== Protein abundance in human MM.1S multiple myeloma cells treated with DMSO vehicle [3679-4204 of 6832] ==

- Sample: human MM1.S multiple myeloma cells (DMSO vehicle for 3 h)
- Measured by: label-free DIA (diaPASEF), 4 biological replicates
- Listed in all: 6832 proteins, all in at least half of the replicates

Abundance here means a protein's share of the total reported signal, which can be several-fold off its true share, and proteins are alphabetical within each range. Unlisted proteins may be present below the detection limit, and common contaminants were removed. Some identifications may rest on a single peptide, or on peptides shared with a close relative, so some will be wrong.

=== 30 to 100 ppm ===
Gene name,Name
AGPAT3,1-acyl-sn-glycerol-3-phosphate acyltransferase gamma
ASDURF,ASNSD1 upstream open reading frame protein
ATP2C1,Calcium-transporting ATPase type 2C member 1
ATRX,Transcriptional regulator ATRX
AVEN,Cell death regulator Aven
BAIAP2L1,BAR/IMD domain-containing adapter protein 2-like 1
CCDC43,Coiled-coil domain-containing protein 43
CERS6,Ceramide synthase 6
DDX49,Probable ATP-dependent RNA helicase DDX49
DHRS11,Dehydrogenase/reductase SDR family member 11
EIF1AD,Probable RNA-binding protein EIF1AD
FAM210A,Protein FAM210A
FBP1,"Fructose-1,6-bisphosphatase 1"
KIAA1143,Uncharacterized protein KIAA1143
KIF2C,Kinesin-like protein KIF2C
MAP2K7,Dual specificity mitogen-activated protein kinase kinase 7
MCRIP1,Mapk-regulated corepressor-interacting protein 1
MED14,Mediator of RNA polymerase II transcription subunit 14
MED4,Mediator of RNA polymerase II transcription subunit 4
MFSD1,Lysosomal dipeptide transporter MFSD1
MSRB2,"Methionine-R-sulfoxide reductase B2, mitochondrial"
MTFP1,Mitochondrial fission process protein 1
MTR,Methionine synthase
MYO5B,Unconventional myosin-Vb
NOA1,Nitric oxide-associated protein 1
OPA3,Optic atrophy 3 protein
OSBPL3,Oxysterol-binding protein-related protein 3
PAWR,PRKC apoptosis WT1 regulator protein
PIK3C3,Phosphatidylinositol 3-kinase catalytic subunit type 3
PIP4K2B,Phosphatidylinositol 5-phosphate 4-kinase type-2 beta
PPCDC,Phosphopantothenoylcysteine decarboxylase
PRKCA,Protein kinase C alpha type
PTDSS1,Phosphatidylserine synthase 1
RAB11FIP1,Rab11 family-interacting protein 1
RNF214,RING finger protein 214
RRP7A,Ribosomal RNA-processing protein 7 homolog A
SDE2,Splicing regulator SDE2
SPECC1L,Cytospin-A
STX4,Syntaxin-4
TASOR,Protein TASOR
TCAF2,TRPM8 channel-associated factor 2
TJAP1,Tight junction-associated protein 1
TPRG1L,Tumor protein p63-regulated gene 1-like protein
TPX2,Targeting protein for Xklp2
TRIM24,Transcription intermediary factor 1-alpha
TRIM26,Tripartite motif-containing protein 26
TRIM65,E3 ubiquitin-protein ligase TRIM65
VAMP7,Vesicle-associated membrane protein 7
WDFY1,WD repeat and FYVE domain-containing protein 1
WTAP,Pre-mRNA-splicing regulator WTAP
XPO4,Exportin-4
YIPF5,Protein YIPF5

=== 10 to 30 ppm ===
Gene,Description
AAR2,Protein AAR2 homolog
AASS,"Alpha-aminoadipic semialdehyde synthase, mitochondrial"
ABCB7,"Iron-sulfur clusters transporter ABCB7, mitochondrial"
ABCC1,Multidrug resistance-associated protein 1
ABL2,Tyrosine-protein kinase ABL2
ABLIM1,Actin-binding LIM protein 1
ACSL5,Long-chain-fatty-acid--CoA ligase 5
ACTR10,Actin-related protein 10
AFG2B,ATPase family gene 2 protein homolog B
AGAP2,"Arf-GAP with GTPase, ANK repeat and PH domain-containing protein 2"
AGO1,Protein argonaute-1
AHCYL1,S-adenosylhomocysteine hydrolase-like protein 1
AK1,Adenylate kinase isoenzyme 1
AK4,"Adenylate kinase 4, mitochondrial"
ANAPC4,Anaphase-promoting complex subunit 4
AP1S1,AP-1 complex subunit sigma-1A
APOOL,MICOS complex subunit MIC27
ARHGAP18,Rho GTPase-activating protein 18
ARHGAP6,Rho GTPase-activating protein 6
ARID4B,AT-rich interactive domain-containing protein 4B
ARID5A,AT-rich interactive domain-containing protein 5A
ARL6IP1,ADP-ribosylation factor-like protein 6-interacting protein 1
ARL8A,ADP-ribosylation factor-like protein 8A
ASCC1,Activating signal cointegrator 1 complex subunit 1
ASCC2,Activating signal cointegrator 1 complex subunit 2
ASMTL,Probable bifunctional dTTP/UTP pyrophosphatase/methyltransferase protein
ATAD2,ATPase family AAA domain-containing protein 2
ATF1,Cyclic AMP-dependent transcription factor ATF-1
ATG101,Autophagy-related protein 101
ATG5,Autophagy protein 5
ATL2,Atlastin-2
ATP11B,Phospholipid-transporting ATPase IF
ATP6V1C2,V-type proton ATPase subunit C 2
ATXN2,Ataxin-2
AVL9,Late secretory pathway protein AVL9 homolog
B4GALT1,"Beta-1,4-galactosyltransferase 1"
BASP1,Brain acid soluble protein 1
BIRC5,Baculoviral IAP repeat-containing protein 5
BLOC1S2,Biogenesis of lysosome-related organelles complex 1 subunit 2
BLOC1S3,Biogenesis of lysosome-related organelles complex 1 subunit 3
BMS1,Ribosome biogenesis protein BMS1 homolog
BORCS6,BLOC-1-related complex subunit 6
BORCS7,BLOC-1-related complex subunit 7
BRAF,Serine/threonine-protein kinase B-raf
BTAF1,TATA-binding protein-associated factor 172
BUD23,18S rRNA (guanine-N(7))-methyltransferase
CADPS2,Calcium-dependent secretion activator 2
CAMK2D,Calcium/calmodulin-dependent protein kinase type II subunit delta
CAMK2G,Calcium/calmodulin-dependent protein kinase type II subunit gamma
CARNMT1,Carnosine N-methyltransferase
CASP4,Caspase-4
CBR4,3-oxoacyl-[acyl-carrier-protein] reductase
CC2D1B,Coiled-coil and C2 domain-containing protein 1B
CCDC134,Coiled-coil domain-containing protein 134
CCDC93,Coiled-coil domain-containing protein 93
CCNA2,Cyclin-A2
CDC20,Cell division cycle protein 20 homolog
CDC27,Cell division cycle protein 27 homolog
CDYL,Chromodomain Y-like protein
CHCHD5,Coiled-coil-helix-coiled-coil-helix domain-containing protein 5
CHMP7,Charged multivesicular body protein 7
CHTF18,Chromosome transmission fidelity protein 18 homolog
CHTOP,Chromatin target of PRMT1 protein
CIAO2B,Cytosolic iron-sulfur assembly component 2B
CIB1,Calcium and integrin-binding protein 1
CIZ1,Cip1-interacting zinc finger protein
CKLF,Chemokine-like factor
CLGN,Calmegin
CNOT4,CCR4-NOT transcription complex subunit 4
CNPY4,Protein canopy homolog 4
COMMD6,COMM domain-containing protein 6
COPS7A,COP9 signalosome complex subunit 7a
COQ5,"2-methoxy-6-polyprenyl-1,4-benzoquinol methylase, mitochondrial"
COQ9,"Ubiquinone biosynthesis protein COQ9, mitochondrial"
COX15,Heme A synthase COX15
COX17,Cytochrome c oxidase copper chaperone
COX7A2L,"Cytochrome c oxidase subunit 7A2-like, mitochondrial"
CPEB4,Cytoplasmic polyadenylation element-binding protein 4
CPS1,"Carbamoyl-phosphate synthase [ammonia], mitochondrial"
CRBN,Protein cereblon
CRTC2,CREB-regulated transcription coactivator 2
CTDP1,RNA polymerase II subunit A C-terminal domain phosphatase
CTHRC1,Collagen triple helix repeat-containing protein 1
CTSO,Cathepsin O
CYB561D2,Transmembrane reductase CYB561D2
CYP51A1,Lanosterol 14-alpha demethylase
DAGLB,Diacylglycerol lipase-beta
DAP,Death-associated protein 1
DAPP1,Dual adapter for phosphotyrosine and 3-phosphotyrosine and 3-phosphoinositide
DCAF13,DDB1- and CUL4-associated factor 13
DDA1,DET1- and DDB1-associated protein 1
DDB2,DNA damage-binding protein 2
DDX10,Probable ATP-dependent RNA helicase DDX10
DDX20,Probable ATP-dependent RNA helicase DDX20
DENND1C,DENN domain-containing protein 1C
DGLUCY,"D-glutamate cyclase, mitochondrial"
DGUOK,"Deoxyguanosine kinase, mitochondrial"
DHCR24,Delta(24)-sterol reductase
DHX33,ATP-dependent RNA helicase DHX33
DHX57,Putative ATP-dependent RNA helicase DHX57
DIDO1,Death-inducer obliterator 1
DIP2B,Disco-interacting protein 2 homolog B
DLGAP4,Disks large-associated protein 4
DNAAF10,Dynein axonemal assembly factor 10
DNAAF5,Dynein axonemal assembly factor 5
DNAJB12,DnaJ homolog subfamily B member 12
DSN1,Kinetochore-associated protein DSN1 homolog
DST,Dystonin
DUS1L,tRNA-dihydrouridine(16/17) synthase [NAD(P)(+)]-like
DYRK1A,Dual specificity tyrosine-phosphorylation-regulated kinase 1A
ECSIT,"Evolutionarily conserved signaling intermediate in Toll pathway, mitochondrial"
EEF2K,Eukaryotic elongation factor 2 kinase
EFL1,Elongation factor-like GTPase 1
EHMT2,Histone-lysine N-methyltransferase EHMT2
EIF2B4,Translation initiation factor eIF2B subunit delta
EIF4EBP1,Eukaryotic translation initiation factor 4E-binding protein 1
ELP2,Elongator complex protein 2
EMC3,ER membrane protein complex subunit 3
EMC4,ER membrane protein complex subunit 4
EMC9,ER membrane protein complex subunit 9
EML2,Echinoderm microtubule-associated protein-like 2
ENPP4,Bis(5'-adenosyl)-triphosphatase ENPP4
ERICH1,Glutamate-rich protein 1
ERLIN1,Erlin-1
ETV6,Transcription factor ETV6
EVI2A,Protein EVI2A
EXOC1,Exocyst complex component 1
EXOC2,Exocyst complex component 2
EXOC7,Exocyst complex component 7
EXOC8,Exocyst complex component 8
FAIM,Fas apoptotic inhibitory molecule 1
FAM111B,Serine protease FAM111B
FAM133B,Protein FAM133B
FAM168B,Myelin-associated neurite-outgrowth inhibitor
FBXO45,F-box/SPRY domain-containing protein 1
FERMT1,Fermitin family homolog 1
FGFR1OP2,FGFR1 oncogene partner 2
FHIP2A,FHF complex subunit HOOK interacting protein 2A
FLYWCH2,FLYWCH family member 2
FN3KRP,Ketosamine-3-kinase
FNBP1,Formin-binding protein 1
FNDC3B,Fibronectin type III domain-containing protein 3B
FRYL,Protein furry homolog-like
G6PC3,Glucose-6-phosphatase 3
GABARAPL2,Gamma-aminobutyric acid receptor-associated protein-like 2
GALNT7,N-acetylgalactosaminyltransferase 7
GAS6,Growth arrest-specific protein 6
GCC1,GRIP and coiled-coil domain-containing protein 1
GCC2,GRIP and coiled-coil domain-containing protein 2
GHDC,GH3 domain-containing protein
GINS2,DNA replication complex GINS protein PSF2
GINS3,DNA replication complex GINS protein PSF3
GLTP,Glycolipid transfer protein
GLUL,Glutamine synthetase
GMEB1,Glucocorticoid modulatory element-binding protein 1
GMPR2,GMP reductase 2
GNAI1,Guanine nucleotide-binding protein G(i) subunit alpha-1
GOLGA3,Golgin subfamily A member 3
GOLGB1,Golgin subfamily B member 1
GOLM1,Golgi membrane protein 1
GPC4,Glypican-4
GSTM2,Glutathione S-transferase Mu 2
GTF3C3,General transcription factor 3C polypeptide 3
HCFC2,Host cell factor 2
HDAC7,Histone deacetylase 7
HECTD3,E3 ubiquitin-protein ligase HECTD3
HERPUD1,Homocysteine-responsive endoplasmic reticulum-resident ubiquitin-like domain member 1 protein
HIKESHI,Protein Hikeshi
HLA-DPA1,"HLA class II histocompatibility antigen, DP alpha 1 chain"
HOOK1,Protein Hook homolog 1
HTATIP2,Protein HTATIP2
HYPK,Huntingtin-interacting protein K
IAH1,Isoamyl acetate-hydrolyzing esterase 1 homolog
ICOSLG,ICOS ligand
IFNAR2,Interferon alpha/beta receptor 2
IKZF1,DNA-binding protein Ikaros
INTS10,Integrator complex subunit 10
INTS11,Integrator complex subunit 11
INTS14,Integrator complex subunit 14
IRAK4,Interleukin-1 receptor-associated kinase 4
IRF2BP1,Interferon regulatory factor 2-binding protein 1
ISCA1,"Iron-sulfur cluster assembly 1 homolog, mitochondrial"
ITCH,E3 ubiquitin-protein ligase Itchy homolog
ITGA8,Integrin alpha-8
KCTD12,BTB/POZ domain-containing protein KCTD12
KDELR1,ER lumen protein-retaining receptor 1
KDM3B,Lysine-specific demethylase 3B
KDM4A,Lysine-specific demethylase 4A
KIF13B,Kinesin-like protein KIF13B
KIF20A,Kinesin-like protein KIF20A
KIF22,Kinesin-like protein KIF22
KIF23,Kinesin-like protein KIF23
KLC1,Kinesin light chain 1
KLF13,Krueppel-like factor 13
KNOP1,Lysine-rich nucleolar protein 1
KYAT1,Kynurenine--oxoglutarate transaminase 1
LACTB,"Serine beta-lactamase-like protein LACTB, mitochondrial"
LCLAT1,Lysocardiolipin acyltransferase 1
LEMD3,Inner nuclear membrane protein Man1
LENG1,Leukocyte receptor cluster member 1
LIMA1,LIM domain and actin-binding protein 1
LMO7,LIM domain only protein 7
LRCH3,DISP complex protein LRCH3
LRRC58,Leucine-rich repeat-containing protein 58
LRRIQ1,Leucine-rich repeat- and IQ domain-containing protein 1
LYRM2,LYR motif-containing protein 2
LYRM4,LYR motif-containing protein 4
MAD1L1,Mitotic spindle assembly checkpoint protein MAD1
MAEA,E3 ubiquitin-protein transferase MAEA
MAN1B1,"Endoplasmic reticulum mannosyl-oligosaccharide 1,2-alpha-mannosidase"
MANEA,"Glycoprotein endo-alpha-1,2-mannosidase"
MAP2K4,Dual specificity mitogen-activated protein kinase kinase 4
MAP4K1,Mitogen-activated protein kinase kinase kinase kinase 1
MAP7D1,MAP7 domain-containing protein 1
MAPK9,Mitogen-activated protein kinase 9
MARCHF5,E3 ubiquitin-protein ligase MARCHF5
MEAF6,Chromatin modification-related protein MEAF6
MED17,Mediator of RNA polymerase II transcription subunit 17
METTL16,RNA N(6)-adenosine-methyltransferase METTL16
METTL26,Methyltransferase-like 26
METTL3,N(6)-adenosine-methyltransferase catalytic subunit METTL3
MFN1,Mitofusin-1
MFN2,Mitofusin-2
MGME1,Mitochondrial genome maintenance exonuclease 1
MGMT,Methylated-DNA--protein-cysteine methyltransferase
MLST8,Target of rapamycin complex subunit LST8
MMGT1,ER membrane protein complex subunit 5
MON2,Protein MON2 homolog
MORC3,MORC family CW-type zinc finger protein 3
MPZL1,Myelin protein zero-like protein 1
MRM1,"rRNA methyltransferase 1, mitochondrial"
MRPL32,Large ribosomal subunit protein bL32m
MRPS11,Small ribosomal subunit protein uS11m
MRPS34,Small ribosomal subunit protein mS34
MT-ND3,NADH-ubiquinone oxidoreductase chain 3
MT-ND6,NADH-ubiquinone oxidoreductase chain 6
MTCL1,Microtubule cross-linking factor 1
MTFR1L,Mitochondrial fission regulator 1-like
MTMR14,"Phosphatidylinositol-3,5-bisphosphate 3-phosphatase MTMR14"
MTOR,Serine/threonine-protein kinase mTOR
MTPAP,"Poly(A) RNA polymerase, mitochondrial"
MTRES1,Mitochondrial transcription rescue factor 1
MX1,Interferon-induced GTP-binding protein Mx1
MYEF2,Myelin expression factor 2
MYO1C,Unconventional myosin-Ic
NABP1,SOSS complex subunit B2
NAGA,Alpha-N-acetylgalactosaminidase
NBAS,NBAS subunit of NRZ tethering complex
NCAPD3,Condensin-2 complex subunit D3
NCKAP1,Nck-associated protein 1
NDFIP1,NEDD4 family-interacting protein 1
NDUFAF1,"Complex I intermediate-associated protein 30, mitochondrial"
NDUFAF4,NADH dehydrogenase [ubiquinone] 1 alpha subcomplex assembly factor 4
NDUFAF8,NADH dehydrogenase [ubiquinone] 1 alpha subcomplex assembly factor 8
NDUFB7,NADH dehydrogenase [ubiquinone] 1 beta subcomplex subunit 7
NENF,Neudesin
NEO1,Neogenin
NF2,Merlin
NFIL3,Nuclear factor interleukin-3-regulated protein
NKAP,NF-kappa-B-activating protein
NKIRAS2,NF-kappa-B inhibitor-interacting Ras-like protein 2
NKTR,NK-tumor recognition protein
NOC4L,Nucleolar complex protein 4 homolog
NOM1,Nucleolar MIF4G domain-containing protein 1
NRM,Nurim
NSD2,Histone-lysine N-methyltransferase NSD2
NSMCE4A,Non-structural maintenance of chromosomes element 4 homolog A
NUF2,Kinetochore protein Nuf2
NXT2,NTF2-related export protein 2
OARD1,ADP-ribose glycohydrolase OARD1
OAS1,2'-5'-oligoadenylate synthase 1
ODR4,Protein odr-4 homolog
ORC4,Origin recognition complex subunit 4
ORC5,Origin recognition complex subunit 5
OSBPL11,Oxysterol-binding protein-related protein 11
OXNAD1,Oxidoreductase NAD-binding domain-containing protein 1
PAIP2,Polyadenylate-binding protein-interacting protein 2
PARD3,Partitioning defective 3 homolog
PARG,Poly(ADP-ribose) glycohydrolase
PATL1,Protein PAT1 homolog 1
PCCA,"Propionyl-CoA carboxylase alpha chain, mitochondrial"
PDE4DIP,Myomegalin
PDE5A,"cGMP-specific 3',5'-cyclic phosphodiesterase"
PDK2,"[Pyruvate dehydrogenase (acetyl-transferring)] kinase isozyme 2, mitochondrial"
PDLIM5,PDZ and LIM domain protein 5
PECR,Peroxisomal trans-2-enoyl-CoA reductase
PEX1,Peroxisomal ATPase PEX1
PEX16,Peroxisomal membrane protein PEX16
PHF14,PHD finger protein 14
PHF8,Histone lysine demethylase PHF8
PHIP,PH-interacting protein
PHKB,Phosphorylase b kinase regulatory subunit beta
PI4K2A,Phosphatidylinositol 4-kinase type 2-alpha
PI4KB,Phosphatidylinositol 4-kinase beta
PIK3AP1,Phosphoinositide 3-kinase adapter protein 1
PIK3R4,Phosphoinositide 3-kinase regulatory subunit 4
PIP5K1A,Phosphatidylinositol 4-phosphate 5-kinase type-1 alpha
PIR,Pirin
PITPNC1,Cytoplasmic phosphatidylinositol transfer protein 1
PLCG1,"1-phosphatidylinositol 4,5-bisphosphate phosphodiesterase gamma-1"
PLEKHA3,Pleckstrin homology domain-containing family A member 3
PLEKHA7,Pleckstrin homology domain-containing family A member 7
PLS3,Plastin-3
PNISR,Arginine/serine-rich protein PNISR
POGLUT1,Protein O-glucosyltransferase 1
POLB,DNA polymerase beta
POLG,DNA polymerase subunit gamma-1
POLR1B,DNA-directed RNA polymerase I subunit RPA2
POLR2J,DNA-directed RNA polymerase II subunit RPB11-a
POLR3D,DNA-directed RNA polymerase III subunit RPC4
POLR3F,DNA-directed RNA polymerase III subunit RPC6
PPAN,Suppressor of SWI4 1 homolog
PPM1A,Protein phosphatase 1A
PPM1F,Protein phosphatase 1F
PPP1R16B,Protein phosphatase 1 regulatory inhibitor subunit 16B
PPP2R5C,Serine/threonine-protein phosphatase 2A 56 kDa regulatory subunit gamma isoform
PPP3CC,Serine/threonine-protein phosphatase 2B catalytic subunit gamma isoform
PPP4R2,Serine/threonine-protein phosphatase 4 regulatory subunit 2
PPP6R2,Serine/threonine-protein phosphatase 6 regulatory subunit 2
PPTC7,Protein phosphatase PTC7 homolog
PRC1,Protein regulator of cytokinesis 1
PREPL,Prolyl endopeptidase-like
PRNP,Major prion protein
PRPF39,Pre-mRNA-processing factor 39
PRRC2B,Protein PRRC2B
PRUNE1,Exopolyphosphatase PRUNE1
PTEN,"Phosphatidylinositol 3,4,5-trisphosphate 3-phosphatase and dual-specificity protein phosphatase PTEN"
PTP4A2,Protein tyrosine phosphatase type IVA 2
PURB,Transcriptional regulator protein Pur-beta
Q6ZSR9,Uncharacterized protein FLJ45252
QRICH1,Transcriptional regulator QRICH1
RAB3IP,Rab-3A-interacting protein
RABAC1,Prenylated Rab acceptor protein 1
RABGEF1,Rab5 GDP/GTP exchange factor
RABGGTB,Geranylgeranyl transferase type-2 subunit beta
RANBP10,Ran-binding protein 10
RASA3,Ras GTPase-activating protein 3
RASSF4,Ras association domain-containing protein 4
RBM12B,RNA-binding protein 12B
RBM6,RNA-binding protein 6
RBPJ,Recombining binding protein suppressor of hairless
RCL1,RNA 3'-terminal phosphate cyclase-like protein
RDH14,Retinol dehydrogenase 14
RELB,Transcription factor RelB
RNASEH2B,Ribonuclease H2 subunit B
RNF220,E3 ubiquitin-protein ligase RNF220
RNF25,E3 ubiquitin-protein ligase RNF25
RPAP1,RNA polymerase II-associated protein 1
RPF2,Ribosome production factor 2 homolog
RPP25,Ribonuclease P protein subunit p25
RPP40,Ribonuclease P protein subunit p40
RPS19BP1,Active regulator of SIRT1
RPS6KA1,Ribosomal protein S6 kinase alpha-1
RPS6KB1,Ribosomal protein S6 kinase beta-1
RSRC1,Serine/Arginine-related protein 53
RUSF1,RUS family member 1
SAMD1,Sterile alpha motif domain-containing protein 1
SAMD9L,Sterile alpha motif domain-containing protein 9-like
SBF1,Myotubularin-related protein 5
SCML2,Sex comb on midleg-like protein 2
SCNN1B,Epithelial sodium channel subunit beta
SCO1,"Protein SCO1 homolog, mitochondrial"
SCRIB,Protein scribble homolog
SCRN3,Secernin-3
SDHD,"Succinate dehydrogenase [ubiquinone] cytochrome b small subunit, mitochondrial"
SELENOI,Ethanolaminephosphotransferase 1
SEPTIN10,Septin-10
SERPINB8,Serpin B8
SETD1A,Histone-lysine N-methyltransferase SETD1A
SFT2D3,Vesicle transport protein SFT2C
SGSH,N-sulphoglucosamine sulphohydrolase
SH2B2,SH2B adapter protein 2
SH3BP5L,SH3 domain-binding protein 5-like
SHOC2,Leucine-rich repeat protein SHOC-2
SHTN1,Shootin-1
SKA3,Spindle and kinetochore-associated protein 3
SLC27A4,Long-chain fatty acid transport protein 4
SLC30A7,Zinc transporter 7
SLC37A4,Glucose-6-phosphate exchanger SLC37A4
SLC38A10,Solute carrier family 38 member 10
SLC7A6OS,Probable RNA polymerase II nuclear localization protein SLC7A6OS
SLC9A9,Sodium/hydrogen exchanger 9
SLU7,Pre-mRNA-splicing factor SLU7
SLX9,Ribosome biogenesis protein SLX9 homolog
SMAD1,Mothers against decapentaplegic homolog 1
SMAP,Small acidic protein
SMC6,Structural maintenance of chromosomes protein 6
SNRPN,Small nuclear ribonucleoprotein-associated protein N
SNTB2,Beta-2-syntrophin
SNX4,Sorting nexin-4
SP1,Transcription factor Sp1
SPINT1,Kunitz-type protease inhibitor 1
SPPL2A,Signal peptide peptidase-like 2A
SPTLC1,Serine palmitoyltransferase 1
SRFBP1,Serum response factor-binding protein 1
SSNA1,Microtubule nucleation factor SSNA1
STARD7,"StAR-related lipid transfer protein 7, mitochondrial"
STRN4,Striatin-4
SUGP2,SURP and G-patch domain-containing protein 2
SUZ12,Polycomb protein SUZ12
SYNE3,Nesprin-3
SYVN1,E3 ubiquitin-protein ligase synoviolin
TANK,TRAF family member-associated NF-kappa-B activator
TARBP2,RISC-loading complex subunit TARBP2
TBC1D23,TBC1 domain family member 23
TBCD,Tubulin-specific chaperone D
TDP2,Tyrosyl-DNA phosphodiesterase 2
TDRKH,Tudor and KH domain-containing protein
TELO2,Telomere length regulation protein TEL2 homolog
THAP11,THAP domain-containing protein 11
THEM4,Acyl-coenzyme A thioesterase THEM4
TIGAR,"Fructose-2,6-bisphosphatase TIGAR"
TIMM10B,Mitochondrial import inner membrane translocase subunit Tim10 B
TIMM21,Mitochondrial import inner membrane translocase subunit Tim21
TK2,"Thymidine kinase 2, mitochondrial"
TMC6,Transmembrane channel-like protein 6
TMEM11,"Transmembrane protein 11, mitochondrial"
TMEM128,Transmembrane protein 128
TMEM14C,Transmembrane protein 14C
TMEM222,Transmembrane protein 222
TMEM263,Transmembrane protein 263
TMEM41A,Transmembrane protein 41A
TOMM6,Mitochondrial import receptor subunit TOM6 homolog
TOR1AIP2,Torsin-1A-interacting protein 2
TOX2,TOX high mobility group box family member 2
TP53BP1,TP53-binding protein 1
TRAPPC5,Trafficking protein particle complex subunit 5
TRAPPC9,Trafficking protein particle complex subunit 9
TRIM56,E3 ubiquitin-protein ligase TRIM56
TRIP4,Activating signal cointegrator 1
TRMT6,tRNA (adenine(58)-N(1))-methyltransferase non-catalytic subunit TRM6
TSC1,Hamartin
TSR2,Pre-rRNA-processing protein TSR2 homolog
TTC19,"Tetratricopeptide repeat protein 19, mitochondrial"
TUBGCP4,Gamma-tubulin complex component 4
TXNL4B,Thioredoxin-like protein 4B
UBAP1,Ubiquitin-associated protein 1
UBE2D1,Ubiquitin-conjugating enzyme E2 D1
UBE2R2,Ubiquitin-conjugating enzyme E2 R2
UBIAD1,UbiA prenyltransferase domain-containing protein 1
UHRF2,E3 ubiquitin-protein ligase UHRF2
UPF3B,Regulator of nonsense transcripts 3B
UQCC1,Ubiquinol-cytochrome c reductase complex assembly factor 1
UQCC6,Ubiquinol-cytochrome c reductase complex assembly factor 6
USE1,Vesicle transport protein USE1
USF1,Upstream stimulatory factor 1
USP28,Ubiquitin carboxyl-terminal hydrolase 28
UVRAG,UV radiation resistance-associated gene protein
UXT,Protein UXT
VPS52,Vacuolar protein sorting-associated protein 52 homolog
VPS72,Vacuolar protein sorting-associated protein 72 homolog
VRK3,Serine/threonine-protein kinase VRK3
WASHC3,WASH complex subunit 3
WASHC4,WASH complex subunit 4
WDHD1,WD repeat and HMG-box DNA-binding protein 1
WDR46,WD repeat-containing protein 46
WDR91,WD repeat-containing protein 91
WFS1,Wolframin
WIPI2,WD repeat domain phosphoinositide-interacting protein 2
WIZ,Protein Wiz
WRNIP1,ATPase WRNIP1
XIAP,E3 ubiquitin-protein ligase XIAP
ZC3H14,Zinc finger CCCH domain-containing protein 14
ZC3H18,Zinc finger CCCH domain-containing protein 18
ZC3H7A,Zinc finger CCCH domain-containing protein 7A
ZC3H7B,Zinc finger CCCH domain-containing protein 7B
ZFAND1,AN1-type zinc finger protein 1
ZFAND5,AN1-type zinc finger protein 5
ZFP91,E3 ubiquitin-protein ligase ZFP91
ZFPL1,Zinc finger protein-like 1
ZFYVE19,Abscission/NoCut checkpoint regulator
ZNF140,Zinc finger protein 140
ZNF330,Zinc finger protein 330
ZNF593,Zinc finger protein 593